## LCN2, Lipocalin 2 in Equus caballus [A0A3Q2HN87]

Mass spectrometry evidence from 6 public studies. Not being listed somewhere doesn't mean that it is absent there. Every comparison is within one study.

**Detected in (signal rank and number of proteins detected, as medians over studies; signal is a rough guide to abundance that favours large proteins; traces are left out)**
* seminal plasma [rank 16 of 550 (1 study)]
* blood serum [rank 44 of 110 (1 study)]
* endometrium [rank 240 of 2000 (1 study)]
* yolk sac fluid [rank 150 of 660 (1 study)]
* uterine fluid [rank 140 of 360 (1 study)]
* left atrium [rank 1300 of 3100 (1 study)]
* right atrium [rank 1300 of 3000 (1 study)]
* deep digital flexor tendon [rank 1600 of 3900 (1 study)]
* superficial digital flexor tendon [rank 2100 of 4600 (1 study)]
* common digital extensor tendon [rank 1900 of 3800 (1 study)]
* left ventricle [rank 1700 of 2700 (1 study)]

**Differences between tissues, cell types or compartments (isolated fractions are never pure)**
* Equus caballus | deep digital flexor tendon vs common digital extensor tendon | 1.6x higher (n=19)